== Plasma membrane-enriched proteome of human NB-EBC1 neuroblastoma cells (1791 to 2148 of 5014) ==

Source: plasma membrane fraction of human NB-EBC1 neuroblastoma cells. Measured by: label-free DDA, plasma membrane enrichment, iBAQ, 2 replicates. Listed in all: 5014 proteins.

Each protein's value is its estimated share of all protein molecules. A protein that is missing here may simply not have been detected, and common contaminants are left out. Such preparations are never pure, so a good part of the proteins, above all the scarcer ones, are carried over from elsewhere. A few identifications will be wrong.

rank	gene	description	abundance (ppm)
1791	GALNS	N-acetylgalactosamine-6-sulfatase	45
1792	EEPD1	Endonuclease/exonuclease/phosphatase family domain-containing protein 1	45
1793	MOSPD2	Motile sperm domain-containing protein 2	45
1794	AIMP1	Aminoacyl tRNA synthase complex-interacting multifunctional protein 1	45
1795	COMMD1	COMM domain-containing protein 1	45
1796	SYNGR1	Synaptogyrin-1	45
1797	CHRNA3	Neuronal acetylcholine receptor subunit alpha-3	45
1798	WDFY1	WD repeat and FYVE domain-containing protein 1	45
1799	EPB41L1	Band 4.1-like protein 1	45
1800	PFKL	ATP-dependent 6-phosphofructokinase, liver type	45
1801	FKBP7	Peptidyl-prolyl cis-trans isomerase FKBP7	45
1802	PRKAB1	5'-AMP-activated protein kinase subunit beta-1	45
1803	RNF150	RING finger protein 150	45
1804	DR1	Protein Dr1	45
1805	MMGT1	ER membrane protein complex subunit 5	45
1806	UBE2J2	Ubiquitin-conjugating enzyme E2 J2	45
1807	AIDA	Axin interactor, dorsalization-associated protein	45
1808	SLC6A2	Sodium-dependent noradrenaline transporter	45
1809	USP14	Ubiquitin carboxyl-terminal hydrolase 14	45
1810	VKORC1	Vitamin K epoxide reductase complex subunit 1	45
1811	EIF3E	Eukaryotic translation initiation factor 3 subunit E	44
1812	NMT1	Glycylpeptide N-tetradecanoyltransferase 1	44
1813	TPRG1L	Tumor protein p63-regulated gene 1-like protein	44
1814	SHOC2	Leucine-rich repeat protein SHOC-2	44
1815	ASNS	Asparagine synthetase [glutamine-hydrolyzing]	44
1816	RO60	RNA-binding protein RO60	44
1817	NHP2	H/ACA ribonucleoprotein complex subunit 2	44
1818	MCM5	DNA replication licensing factor MCM5	44
1819	CSNK2A2	Casein kinase II subunit alpha'	44
1820	BAX	Apoptosis regulator BAX	44
1821	ERH	Enhancer of rudimentary homolog	44
1822	C1orf43	Protein C1orf43	44
1823	PLXND1	Plexin-D1	43
1824	PCM1	Pericentriolar material 1 protein	43
1825	INPP5A	Inositol polyphosphate-5-phosphatase A	43
1826	PDAP1	28 kDa heat- and acid-stable phosphoprotein	43
1827	DDB1	DNA damage-binding protein 1	43
1828	CNOT7	CCR4-NOT transcription complex subunit 7	43
1829	ALG3	Dol-P-Man:Man(5)GlcNAc(2)-PP-Dol alpha-1,3-mannosyltransferase	43
1830	CYC1	Cytochrome c1, heme protein, mitochondrial	43
1831	EHD3	EH domain-containing protein 3	43
1832	PPP1R3F	Protein phosphatase 1 regulatory subunit 3F	43
1833	ENOPH1	Enolase-phosphatase E1	43
1834	SMS	Spermine synthase	43
1835	PCOLCE	Procollagen C-endopeptidase enhancer 1	43
1836	IGFBP2	Insulin-like growth factor-binding protein 2	43
1837	B9D2	B9 domain-containing protein 2	43
1838	SLC35F1	Solute carrier family 35 member F1	43
1839	DSG2	Desmoglein-2	43
1840	FBLL1	RNA 2'-O-methyltransferase FBLL1	43
1841	QDPR	Dihydropteridine reductase	42
1842	XPO5	Exportin-5	42
1843	TIMM9	Mitochondrial import inner membrane translocase subunit Tim9	42
1844	MAN1A1	Mannosyl-oligosaccharide 1,2-alpha-mannosidase IA	42
1845	GLUL	Glutamine synthetase	42
1846	CDK2	Cyclin-dependent kinase 2	42
1847	TIGAR	Fructose-2,6-bisphosphatase TIGAR	42
1848	KCTD12	BTB/POZ domain-containing protein KCTD12	42
1849	HLA-A	HLA class I histocompatibility antigen, A alpha chain	42
1850	AFDN	Afadin	42
1851	IDI1	Isopentenyl-diphosphate Delta-isomerase 1	42
1852	DEK	Protein DEK	42
1853	TMEM184C	Transmembrane protein 184C	42
1854	DDX21	Nucleolar RNA helicase 2	42
1855	IGFBP7	Insulin-like growth factor-binding protein 7	42
1856	PTGFRN	Prostaglandin F2 receptor negative regulator	42
1857	LSM7	U6 snRNA-associated Sm-like protein LSm7	42
1858	NUP155	Nuclear pore complex protein Nup155	42
1859	TMPPE	Transmembrane protein with metallophosphoesterase domain	42
1860	TBCE	Tubulin-specific chaperone E	42
1861	KIAA2013	Uncharacterized protein KIAA2013	42
1862	ANKLE2	Ankyrin repeat and LEM domain-containing protein 2	42
1863	COLEC11	Collectin-11	42
1864	CRELD2	Protein disulfide isomerase CRELD2	42
1865	LRRC1	Leucine-rich repeat-containing protein 1	42
1866	RNF5	E3 ubiquitin-protein ligase RNF5	42
1867	CAMK2G	Calcium/calmodulin-dependent protein kinase type II subunit gamma	42
1868	HADHB	Trifunctional enzyme subunit beta, mitochondrial	41
1869	LRP8	Low-density lipoprotein receptor-related protein 8	41
1870	YBX1	Y-box-binding protein 1	41
1871	SDHB	Succinate dehydrogenase [ubiquinone] iron-sulfur subunit, mitochondrial	41
1872	AKR1A1	Aldo-keto reductase family 1 member A1	41
1873	UQCC2	Ubiquinol-cytochrome c reductase complex assembly factor 2	41
1874	AP1S1	AP-1 complex subunit sigma-1A	41
1875	APEH	Acylamino-acid-releasing enzyme	41
1876	DIAPH1	Protein diaphanous homolog 1	41
1877	BRIX1	Ribosome biogenesis protein BRX1 homolog	41
1878	EGFR	Epidermal growth factor receptor	41
1879	DLK1	Protein delta homolog 1	41
1880	PRLHR	Prolactin-releasing peptide receptor	41
1881	IDS	Iduronate 2-sulfatase	41
1882	ALDH7A1	Alpha-aminoadipic semialdehyde dehydrogenase	41
1883	HAUS8	HAUS augmin-like complex subunit 8	41
1884	NDUFB5	NADH dehydrogenase [ubiquinone] 1 beta subcomplex subunit 5, mitochondrial	41
1885	EIF4G1	Eukaryotic translation initiation factor 4 gamma 1	41
1886	GOLPH3	Golgi phosphoprotein 3	41
1887	PSMB7	Proteasome subunit beta type-7	41
1888	SURF1	Surfeit locus protein 1	41
1889	ACOT7	Cytosolic acyl coenzyme A thioester hydrolase	41
1890	COPS2	COP9 signalosome complex subunit 2	41
1891	SLC9A6	Sodium/hydrogen exchanger 6	41
1892	CERK	Ceramide kinase	41
1893	SF1	Splicing factor 1	41
1894	KDSR	3-ketodihydrosphingosine reductase	41
1895	MVB12B	Multivesicular body subunit 12B	41
1896	STRN	Striatin	41
1897	NPLOC4	Nuclear protein localization protein 4 homolog	41
1898	ATP6V1G2	V-type proton ATPase subunit G 2	41
1899	GPC4	Glypican-4	41
1900	LYAR	Cell growth-regulating nucleolar protein	41
1901	TRAPPC1	Trafficking protein particle complex subunit 1	41
1902	TBL2	Transducin beta-like protein 2	41
1903	PTPA	Serine/threonine-protein phosphatase 2A activator	40
1904	MCOLN1	Mucolipin-1	40
1905	MANEAL	Glycoprotein endo-alpha-1,2-mannosidase-like protein	40
1906	DOCK10	Dedicator of cytokinesis protein 10	40
1907	USE1	Vesicle transport protein USE1	40
1908	ELAPOR2	Endosome/lysosome-associated apoptosis and autophagy regulator family member 2	40
1909	PSMA1	Proteasome subunit alpha type-1	40
1910	PNP	Purine nucleoside phosphorylase	40
1911	CTDNEP1	CTD nuclear envelope phosphatase 1	40
1912	RANGAP1	Ran GTPase-activating protein 1	40
1913	SLC27A3	Long-chain fatty acid transport protein 3	40
1914	MDK	Midkine	40
1915	CSNK1G2	Casein kinase I isoform gamma-2	40
1916	PNKD	Probable thioesterase PNKD	40
1917	CCDC134	Coiled-coil domain-containing protein 134	40
1918	RBMX	RNA-binding motif protein, X chromosome	40
1919	AP3M1	AP-3 complex subunit mu-1	40
1920	SUGT1	Protein SGT1 homolog	40
1921	TBC1D23	TBC1 domain family member 23	40
1922	POLR2E	DNA-directed RNA polymerases I, II, and III subunit RPABC1	40
1923	CORO7	Coronin-7	40
1924	CRABP1	Cellular retinoic acid-binding protein 1	40
1925	TFG	Protein TFG	40
1926	SLC30A6	Zinc transporter 6	40
1927	C2CD5	C2 domain-containing protein 5	40
1928	PSMA3	Proteasome subunit alpha type-3	40
1929	MGAT2	Alpha-1,6-mannosyl-glycoprotein 2-beta-N-acetylglucosaminyltransferase	40
1930	MRPS14	Small ribosomal subunit protein uS14m	40
1931	COG3	Conserved oligomeric Golgi complex subunit 3	40
1932	TOR1AIP1	Torsin-1A-interacting protein 1	40
1933	PODXL	Podocalyxin	40
1934	SLC27A4	Long-chain fatty acid transport protein 4	40
1935	TPP1	Tripeptidyl-peptidase 1	40
1936	SNRPD3	Small nuclear ribonucleoprotein Sm D3	40
1937	NECTIN1	Nectin-1	40
1938	PREP	Prolyl endopeptidase	40
1939	DCUN1D1	DCN1-like protein 1	39
1940	TXNIP	Thioredoxin-interacting protein	39
1941	CBR1	Carbonyl reductase [NADPH] 1	39
1942	FXR1	RNA-binding protein FXR1	39
1943	ABCF1	ATP-binding cassette sub-family F member 1	39
1944	OSBPL9	Oxysterol-binding protein-related protein 9	39
1945	TMTC3	Protein O-mannosyl-transferase TMTC3	39
1946	CLINT1	Clathrin interactor 1	39
1947	CARTPT	Cocaine- and amphetamine-regulated transcript protein	39
1948	SNRPA1	U2 small nuclear ribonucleoprotein A'	39
1949	GSPT1	Eukaryotic peptide chain release factor GTP-binding subunit ERF3A	39
1950	RABAC1	Prenylated Rab acceptor protein 1	39
1951	GORASP1	Golgi reassembly-stacking protein 1	39
1952	RPS29	Small ribosomal subunit protein uS14	39
1953	DPYSL3	Dihydropyrimidinase-related protein 3	39
1954	SEMA4C	Semaphorin-4C	39
1955	TGFBR1	TGF-beta receptor type-1	39
1956	SLC30A5	Proton-coupled zinc antiporter SLC30A5	39
1957	PRKAR2B	cAMP-dependent protein kinase type II-beta regulatory subunit	39
1958	OSBPL11	Oxysterol-binding protein-related protein 11	39
1959	TMEM51	Transmembrane protein 51	38
1960	SMC2	Structural maintenance of chromosomes protein 2	38
1961	GLRX3	Glutaredoxin-3	38
1962	LUC7L3	Luc7-like protein 3	38
1963	DNAJB1	DnaJ homolog subfamily B member 1	38
1964	LIN7C	Protein lin-7 homolog C	38
1965	SLC16A3	Monocarboxylate transporter 4	38
1966	PFAS	Phosphoribosylformylglycinamidine synthase	38
1967	AKAP12	A-kinase anchor protein 12	38
1968	FAM219A	Protein FAM219A	38
1969	ANK2	Ankyrin-2	38
1970	TMEM175	Endosomal/lysosomal proton channel TMEM175	38
1971	NUDC	Nuclear migration protein nudC	38
1972	IPO4	Importin-4	38
1973	C12orf57	Protein C10	38
1974	AP3D1	AP-3 complex subunit delta-1	38
1975	MPST	3-mercaptopyruvate sulfurtransferase	38
1976	ANXA7	Annexin A7	38
1977	TMOD2	Tropomodulin-2	38
1978	BROX	BRO1 domain-containing protein BROX	38
1979	GMPR2	GMP reductase 2	38
1980	FAM3C	Protein FAM3C	38
1981	ZW10	Centromere/kinetochore protein zw10 homolog	38
1982	OAT	Ornithine aminotransferase, mitochondrial	38
1983	LRP1	Prolow-density lipoprotein receptor-related protein 1	38
1984	EIF2AK2	Interferon-induced, double-stranded RNA-activated protein kinase	38
1985	EMC4	ER membrane protein complex subunit 4	38
1986	OS9	Protein OS-9	38
1987	PPP2R5C	Serine/threonine-protein phosphatase 2A 56 kDa regulatory subunit gamma isoform	38
1988	RETSAT	All-trans-retinol 13,14-reductase	38
1989	PSMD4	26S proteasome non-ATPase regulatory subunit 4	38
1990	WDR77	Methylosome protein WDR77	37
1991	GPC3	Glypican-3	37
1992	PRDX3	Thioredoxin-dependent peroxide reductase, mitochondrial	37
1993	CTTN	Src substrate cortactin	37
1994	U2AF1	Splicing factor U2AF 35 kDa subunit	37
1995	NCOA4	Nuclear receptor coactivator 4	37
1996	IGSF8	Immunoglobulin superfamily member 8	37
1997	PCDHGA11	Protocadherin gamma-A11	37
1998	MFSD12	Major facilitator superfamily domain-containing protein 12	37
1999	PYGB	Glycogen phosphorylase, brain form	37
2000	CCPG1	Cell cycle progression protein 1	37
2001	POLE3	DNA polymerase epsilon subunit 3	37
2002	ARHGEF7	Rho guanine nucleotide exchange factor 7	37
2003	TMEM50B	Transmembrane protein 50B	37
2004	SLC19A3	Thiamine transporter 2	37
2005	SRP68	Signal recognition particle subunit SRP68	37
2006	SPRED2	Sprouty-related, EVH1 domain-containing protein 2	37
2007	APOO	MICOS complex subunit MIC26	37
2008	GNPDA1	Glucosamine-6-phosphate deaminase 1	37
2009	MME	Neprilysin	36
2010	LRRC40	Leucine-rich repeat-containing protein 40	36
2011	PUF60	Poly(U)-binding-splicing factor PUF60	36
2012	TMEM30A	Cell cycle control protein 50A	36
2013	MRPS24	Small ribosomal subunit protein uS3m	36
2014	SF3B3	Splicing factor 3B subunit 3	36
2015	CCDC90B	Coiled-coil domain-containing protein 90B, mitochondrial	36
2016	FZD2	Frizzled-2	36
2017	P3H1	Prolyl 3-hydroxylase 1	36
2018	EXOC4	Exocyst complex component 4	36
2019	MAP4K4	Mitogen-activated protein kinase kinase kinase kinase 4	36
2020	MCM3	DNA replication licensing factor MCM3	36
2021	PITPNB	Phosphatidylinositol transfer protein beta isoform	36
2022	INSR	Insulin receptor	36
2023	DDX18	ATP-dependent RNA helicase DDX18	36
2024	PTPRO	Receptor-type tyrosine-protein phosphatase O	36
2025	ADD3	Gamma-adducin	36
2026	SLC18A2	Synaptic vesicular amine transporter	36
2027	DDX47	Probable ATP-dependent RNA helicase DDX47	36
2028	HNRNPC	Heterogeneous nuclear ribonucleoproteins C1/C2	36
2029	SEPTIN10	Septin-10	36
2030	SH3GLB1	Endophilin-B1	36
2031	HACL1	2-hydroxyacyl-CoA lyase 1	35
2032	RNH1	Ribonuclease inhibitor	35
2033	FRMD5	FERM domain-containing protein 5	35
2034	CCAR2	Cell cycle and apoptosis regulator protein 2	35
2035	NES	Nestin	35
2036	CSNK1A1/CSNK1A1L	Casein kinase I isoform alpha	35
2037	TALDO1	Transaldolase	35
2038	SLC45A4	Solute carrier family 45 member 4	35
2039	DDX17	Probable ATP-dependent RNA helicase DDX17	35
2040	BCS1L	Mitochondrial chaperone BCS1	35
2041	ETF1	Eukaryotic peptide chain release factor subunit 1	35
2042	GPAA1	GPI-anchor transamidase component GPAA1	35
2043	UBQLN2	Ubiquilin-2	35
2044	GLA	Alpha-galactosidase A	35
2045	SRP19	Signal recognition particle 19 kDa protein	35
2046	CRCP	DNA-directed RNA polymerase III subunit RPC9	35
2047	SPPL2B	Signal peptide peptidase-like 2B	35
2048	GHDC	GH3 domain-containing protein	35
2049	HEXA	Beta-hexosaminidase subunit alpha	35
2050	ACAD9	Complex I assembly factor ACAD9, mitochondrial	35
2051	LTA4H	Leukotriene A-4 hydrolase	35
2052	SEZ6	Seizure protein 6 homolog	35
2053	ITGB1BP1	Integrin beta-1-binding protein 1	35
2054	ITFG1	T-cell immunomodulatory protein	35
2055	SRSF11	Serine/arginine-rich splicing factor 11	35
2056	FAM162A	Protein FAM162A	35
2057	LMAN2L	VIP36-like protein	35
2058	STAU1	Double-stranded RNA-binding protein Staufen homolog 1	35
2059	CPT1C	Palmitoyl thioesterase CPT1C	34
2060	NHERF2	Na(+)/H(+) exchange regulatory cofactor NHE-RF2	34
2061	CLCC1	Chloride channel CLIC-like protein 1	34
2062	LRPAP1	Alpha-2-macroglobulin receptor-associated protein	34
2063	STK24	Serine/threonine-protein kinase 24	34
2064	TRAM1	Translocating chain-associated membrane protein 1	34
2065	APLP2	Amyloid beta precursor like protein 2	34
2066	HADH	Hydroxyacyl-coenzyme A dehydrogenase, mitochondrial	34
2067	PSMD5	26S proteasome non-ATPase regulatory subunit 5	34
2068	VPS25	Vacuolar protein-sorting-associated protein 25	34
2069	COMMD2	COMM domain-containing protein 2	34
2070	MFSD1	Lysosomal dipeptide transporter MFSD1	34
2071	PTMS	Parathymosin	34
2072	PPIE	Peptidyl-prolyl cis-trans isomerase E	34
2073	TBC1D15	TBC1 domain family member 15	34
2074	CNST	Consortin	33
2075	SNX4	Sorting nexin-4	33
2076	ATG4B	Cysteine protease ATG4B	33
2077	SEMA6A	Semaphorin-6A	33
2078	HSPBP1	Hsp70-binding protein 1	33
2079	MTMR4	Phosphatidylinositol-3,5-bisphosphate 3-phosphatase MTMR4	33
2080	TBC1D5	TBC1 domain family member 5	33
2081	FUBP1	Far upstream element-binding protein 1	33
2082	SLC39A9	Zinc transporter ZIP9	33
2083	UBE2K	Ubiquitin-conjugating enzyme E2 K	33
2084	BZW2	eIF5-mimic protein 1	33
2085	PRKAR1B	cAMP-dependent protein kinase type I-beta regulatory subunit	33
2086	HYPK	Huntingtin-interacting protein K	33
2087	RHOQ	Rho-related GTP-binding protein RhoQ	33
2088	TOR1B	Torsin-1B	33
2089	RNF149	E3 ubiquitin-protein ligase RNF149	33
2090	SNRPD2	Small nuclear ribonucleoprotein Sm D2	33
2091	SLC25A10	Mitochondrial dicarboxylate carrier	33
2092	SGPP1	Sphingosine-1-phosphate phosphatase 1	33
2093	ZDHHC5	Palmitoyltransferase ZDHHC5	33
2094	PRRC1	Protein PRRC1	33
2095	PTPRG	Receptor-type tyrosine-protein phosphatase gamma	33
2096	RAB3GAP2	Rab3 GTPase-activating protein non-catalytic subunit	33
2097	ERG28	Ergosterol biosynthetic protein 28 homolog	33
2098	IL6ST	Interleukin-6 receptor subunit beta	33
2099	HTATIP2	Protein HTATIP2	33
2100	RAB36	Ras-related protein Rab-36	32
2101	LHFPL4	LHFPL tetraspan subfamily member 4 protein	32
2102	CTNNBL1	Beta-catenin-like protein 1	32
2103	SCARB1	Scavenger receptor class B member 1	32
2104	KIAA1549	UPF0606 protein KIAA1549	32
2105	NCAPD2	Condensin complex subunit 1	32
2106	CCZ1/CCZ1B	Vacuolar fusion protein CCZ1 homolog	32
2107	GIPC1	PDZ domain-containing protein GIPC1	32
2108	SCP2	Sterol carrier protein 2	32
2109	KIF21A	Kinesin-like protein KIF21A	32
2110	TTLL12	Tubulin--tyrosine ligase-like protein 12	32
2111	ECI2	Enoyl-CoA delta isomerase 2	32
2112	SLC35A3	UDP-N-acetylglucosamine transporter	32
2113	FTL	Ferritin light chain	32
2114	RAVER1	Ribonucleoprotein PTB-binding 1	32
2115	HGS	Hepatocyte growth factor-regulated tyrosine kinase substrate	32
2116	MIA2	Melanoma inhibitory activity protein 2	32
2117	VAC14	Protein VAC14 homolog	32
2118	SLC5A3	Sodium/myo-inositol cotransporter	32
2119	ALPL	Alkaline phosphatase, tissue-nonspecific isozyme	32
2120	RARS1	Arginine--tRNA ligase, cytoplasmic	32
2121	LIMD2	LIM domain-containing protein 2	32
2122	RPE	Ribulose-phosphate 3-epimerase	32
2123	PAIP1	Polyadenylate-binding protein-interacting protein 1	32
2124	UAP1	UDP-N-acetylhexosamine pyrophosphorylase	32
2125	SLC46A1	Proton-coupled folate transporter	32
2126	C1orf226	Uncharacterized protein C1orf226	32
2127	KIF5C	Kinesin heavy chain isoform 5C	32
2128	EIF3I	Eukaryotic translation initiation factor 3 subunit I	32
2129	PSIP1	PC4 and SFRS1-interacting protein	32
2130	SRSF1	Serine/arginine-rich splicing factor 1	32
2131	FAM98B	Protein FAM98B	32
2132	KXD1	KxDL motif-containing protein 1	31
2133	IGLON5	IgLON family member 5	31
2134	PLSCR3	Phospholipid scramblase 3	31
2135	CKAP5	Cytoskeleton-associated protein 5	31
2136	SLC7A14	Solute carrier family 7 member 14	31
2137	TSPAN7	Tetraspanin-7	31
2138	GLRX5	Glutaredoxin-related protein 5, mitochondrial	31
2139	POGLUT2	Protein O-glucosyltransferase 2	31
2140	LAMC1	Laminin subunit gamma-1	31
2141	SLC18A3	Vesicular acetylcholine transporter	31
2142	SLC19A2	Thiamine transporter 1	31
2143	PIGG	GPI ethanolamine phosphate transferase 2, catalytic subunit	31
2144	ABHD16A	Phosphatidylserine lipase ABHD16A	31
2145	PMVK	Phosphomevalonate kinase	31
2146	STAT1	Signal transducer and activator of transcription 1-alpha/beta	31
2147	VPS33A	Vacuolar protein sorting-associated protein 33A	31
2148	LRRC8D	Volume-regulated anion channel subunit LRRC8D	31